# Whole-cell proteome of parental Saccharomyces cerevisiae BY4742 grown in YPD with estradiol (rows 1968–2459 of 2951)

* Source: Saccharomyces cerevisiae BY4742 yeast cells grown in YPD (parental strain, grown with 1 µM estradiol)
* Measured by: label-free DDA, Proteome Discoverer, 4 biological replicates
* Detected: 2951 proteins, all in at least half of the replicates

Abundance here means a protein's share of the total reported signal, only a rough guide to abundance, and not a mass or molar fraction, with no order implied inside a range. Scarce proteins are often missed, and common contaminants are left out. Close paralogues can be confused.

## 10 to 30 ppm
gene	accession
CSN12	P47130
CWH43	P25618
LNP1	P38878
TOA2	P32774
YCK3	P39962

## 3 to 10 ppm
gene	protein id
ABD1	P32783
ABZ2	Q03266
ACF2	Q12168
ADI1	Q03677
AFG3	P39925
AIM14	P53109
ALD3	P54114
ALG1	P16661
ALG11	P53954
ALG13	P53178
ALR1	Q08269
ANB1	P19211
APM1	Q00776
APM4	Q99186
APS1	P35181
APS2	Q00381
APS3	P47064
ARF3	P40994
ARG5,6	Q01217
ARL3	Q02804
ASG1	P40467
AST2	P39945
ATG18	P43601
ATG21	Q02887
ATM1	P40416
ATP10	P18496
ATP18	P81450
ATP19	P81451
AUR1	P36107
BEM3	P32873
BET3	P36149
BIO2	P32451
BMT5	P40493
BNR1	P40450
BOL3	P39724
BRR2	P32639
BSP1	Q06604
BUD21	Q08492
BUD27	P43573
BUL1	P48524
BUR6	P40096
BZZ1	P38822
CAF40	P53829
CBF1	P17106
CBP4	P37267
CDC31	P06704
CDC34	P14682
CDC50	P25656
CGR1	P53188
CHS3	P29465
CIT2	P08679
CKI1	P20485
CLA4	P48562
CLP1	Q08685
CMC2	Q3E7A4
COG3	P40094
COQ1	P18900
COQ11	Q05892
COQ5	P49017
COT1	P32798
COX5A	P00424
COX7	P10174
CSM1	P25651
CTF8	P38877
CTK1	Q03957
CTR86	P25355
CWC2	Q12046
CYB2	P00175
CYC3	P06182
CYK3	Q07533
CYT1	P07143
DAM1	P53267
DCR2	Q05924
DCS2	Q12123
DDI1	P40087
DFG5	Q05031
DFM1	Q12743
DGK1	Q12382
DID4	P36108
DNF1	P32660
DPB4	Q04603
DPH6	Q12429
DSD1	P53095
DSL1	P53847
DUN1	P39009
ECM21	P38167
ECM31	P38122
EFM2	P38347
EFM4	P40516
ELP4	Q02884
EMC10	Q12025
ENB1	Q08299
ENT1	Q12518
ENT5	Q03769
ENV10	Q99382
ERG24	P32462
ERG28	P40030
ERP5	P38819
ERV2	Q12284
ERV41	Q04651
ESC1	Q03661
EXG2	P52911
FAD1	P38913
FAL1	Q12099
FAR8	Q05040
FCP1	Q03254
FET4	P40988
FLC2	P39719
FMP42	Q04991
FUI1	P38196
FYV7	Q12247
GAL11	P19659
GCN2	P15442
GET1	P53192
GID8	P40208
GIM3	P53900
GNT1	Q12096
GPA2	P10823
GPI11	Q06636
GPI17	Q04080
GPI8	P49018
GPM2	Q12008
GPM3	Q12326
GPN3	Q06543
GRC3	Q07845
GRS2	Q06817
GRX4	P32642
GRX6	Q12438
GSC2	P40989
GTB1	Q04924
GTR1	Q00582
GTR2	P53290
GTS1	P40956
GUP1	P53154
HAL5	P38970
HAT2	P39984
HEM14	P40012
HIS2	P38635
HLJ1	P48353
HMG2	P12684
HRB1	P38922
HRD3	Q05787
HRT1	Q08273
HST2	P53686
HSU1	Q12198
HXT5	P38695
IAH1	P41734
ICE2	P40499
ICP55	P40051
IES1	P43579
IGO2	Q9P305
IMG1	P25626
IMG2	P25642
IMO32	P53219
IMP2'	P32351
INH1	P01097
INP52	P50942
INP54	Q08227
IOC2	Q12072
IOC3	P43596
IRC20	Q06554
IRC21	Q04772
ISC1	P40015
ITC1	P53125
IVY1	Q04934
IXR1	P33417
JAC1	P53193
JSN1	P47135
KAP120	Q02932
KEI1	Q06346
KEX1	P09620
KIN1	P13185
KIN28	P06242
KOG1	P38873
KRE5	P22023
KSP1	P38691
KSS1	P14681
KTR6	P54070
LAC1	P28496
LAG1	P38703
LAS17	Q12446
LCB3	P47013
LCL2	Q08045
LIP5	P32875
LOA1	Q06508
LSM5	P40089
LST8	P41318
MAD2	P40958
MAK3	Q03503
MCD4	P36051
MCM1	P11746
MCM7	P38132
MCT1	Q12283
MDL1	P33310
MDV1	P47025
MET14	Q02196
MET3	P08536
MFT1	P33441
MGM1	P32266
MGR1	P25573
MHR1	Q06630
MIC26	P50087
MIX14	Q04341
MKS1	P34072
MLF3	P32047
MLP2	P40457
MNS1	P32906
MOB2	P43563
MOD5	P07884
MON2	P48563
MOT2	P34909
MOT3	P54785
MPD1	Q12404
MPP6	P53725
MRL1	Q06815
MRP13	P12686
MRP49	P32388
MRP51	Q02950
MRPL1	Q04599
MRPL10	P36520
MRPL13	Q02204
MRPL17	P36528
MRPL19	P53875
MRPL22	P53881
MRPL23	Q12487
MRPL28	P36527
MRPL35	Q06678
MRPL49	P40858
MRPS17	Q03246
MRPS28	P21771
MRPS35	P53292
MRPS5	P33759
MRX12	P47084
MSC3	Q05812
MSO1	P53604
MSP1	P28737
MTR3	P48240
MXR2	P25566
NAR1	P23503
NAT3	Q06504
NBA1	Q08229
NBR9	Q08954
NCB2	Q92317
NCR1	Q12200
NGR1	P32831
NHA1	Q99271
NHP10	Q03435
NMD2	P38798
NOP19	P53317
NQM1	P53228
NRK1	P53915
NSG2	P53898
NUP49	Q02199
NUP53	Q03790
NYV1	Q12255
ODC2	Q99297
OM14	P38325
OSW7	P43611
OTU2	P38747
OXA1	P39952
PAC10	P48363
PAN3	P36102
PAP2	P53632
PBR1	P53878
PBY1	P38254
PCF11	P39081
PDC6	P26263
PDR1	P12383
PDR12	Q02785
PDR17	P53844
PEP5	P12868
PEP8	P40335
PER33	Q12144
PEX30	Q06169
PHA2	P32452
PHO3	P24031
PHO90	P39535
PHS1	P40857
PIB2	P53191
PIK1	P39104
PIN3	Q06449
PLP1	Q04004
PMT3	P47190
PMT7	Q06644
POF1	P25576
POP2	P39008
POP6	P53218
PPA2	P28239
PPN1	Q04119
PRP19	P32523
PRP28	P23394
PRP8	P33334
PSD1	P39006
PSK2	Q08217
PSP1	P50896
PTC1	P35182
PTC4	P38089
PTC7	P38797
PTP1	P25044
PUN1	Q06991
PXP2	P47148
QDR2	P40474
RAD3	P06839
RAD51	P25454
RBD2	Q12270
RBS1	Q05672
RCM1	P53972
RDS3	Q06835
REF2	P42073
RER2	P35196
RFA3	P26755
RGD1	P38339
RGR1	P19263
RHO2	P06781
RIO1	Q12196
RKM1	Q08961
RKM3	P38222
RKM4	Q12504
RML2	P32611
RNA14	P25298
RNA15	P25299
RNH202	Q05635
RPB3	P16370
RPC11	Q04307
RPC31	P17890
RPC34	P32910
RPL7B	Q12213
RPN14	P53196
RQC1	Q05468
RRP46	P53256
RRT2	P38332
RSM24	Q03976
RSM25	P40496
RSM26	P47141
RSM7	P47150
RTC3	P38804
RTN2	Q12443
RTS2	P40962
RTT102	P53330
RUB1	Q03919
RUD3	Q12234
RXT2	P38255
SAC7	P17121
SAM3	Q08986
SAM37	P50110
SEA4	P38164
SEC1	P30619
SEC15	P22224
SEC2	P17065
SEC20	P28791
SEC3	P33332
SEC5	P89102
SEC9	P40357
SER3	P40054
SET2	P46995
SFT2	P38166
SGD1	Q06132
SHQ1	P40486
SIL1	Q08199
SIN4	P32259
SIP5	P40210
SIW14	P53965
SKG6	P32900
SKY1	Q03656
SLF1	Q12034
SLH1	P53327
SLM1	P40485
SLM4	P38247
SMD1	Q02260
SMD3	P43321
SMX2	P40204
SNL1	P40548
SOL1	P50278
SPB4	P25808
SPC1	P46965
SPE2	P21182
SPE4	Q12455
SPT8	P38915
SRB2	P34162
SRC1	Q03707
SSU72	P53538
STB3	Q12427
STF2	P16965
STU2	P46675
STV1	P37296
SUN4	P53616
SWA2	Q06677
SWI3	P32591
SWI6	P09959
SWP82	P43554
TAE1	P38340
TAF4	P50105
TAH18	Q12181
TAZ1	Q06510
TDA1	Q03533
TFB1	P32776
TFB2	Q02939
TFC8	Q12308
TFG2	P41896
THG1	P53215
THI7	Q05998
THI80	P35202
TIM21	P53220
TIM8	P57744
TLG2	Q08144
TOD6	P34219
TPK3	P05986
TPO3	Q06451
TRM2	P33753
TRM732	Q03496
TRR2	P38816
TRS120	Q04183
TRS20	P38334
TRX3	P25372
TRZ1	P36159
TSR2	Q06672
TSR3	Q12094
TVP18	Q04767
TVP23	P38962
TY2A-LR1	P0C2J4
UBC6	P33296
UBC7	Q02159
UBP8	P50102
UBX7	P38349
UGA2	P38067
ULP1	Q02724
UME1	Q03010
UNG1	P12887
UPF3	P48412
URH1	Q04179
UTH1	P36135
UTP30	P36144
VAC14	Q06708
VAM7	P32912
VCX1	Q99385
VHC1	P38329
VHS2	P40463
VMS1	Q04311
VNX1	P42839
VOA1	P53262
VPH2	P32341
VPS35	P34110
VPS45	P38932
VPS60	Q03390
VPS75	P53853
VRP1	P37370
VSB1	P53273
VTA1	Q06263
WHI4	Q07655
WTM2	Q12206
YAF9	P53930
YAH1	Q12184
YAP1801	P38856
YAP1802	P53309
YBR096W	P38256
YCH1	P42937
YCR016W	P25617
YDR248C	Q03786
YDR391C	Q04170
YER152C	P10356
YGR026W	P53217
YHR045W	P38775
YHR127W	P38833
YIP4	P53093
YJR124C	P47159
YKL069W	P36088
YLR363W-A	Q3E747
YMC1	P32331
YME2	P32843
YML082W	Q04533
YML108W	Q03759
YML6	P51998
YMR130W	Q04223
YMR310C	Q04867
YNL115C	P53925
YOL107W	Q12239
YPK3	P38070
YPP1	P46951
YPQ1	Q12010
YPR114W	Q06107
YPT10	P38146
YPT32	P51996
YSC84	P32793
YTA7	P40340
YUH1	P35127
ZIM17	P42844
ZNG1	P53729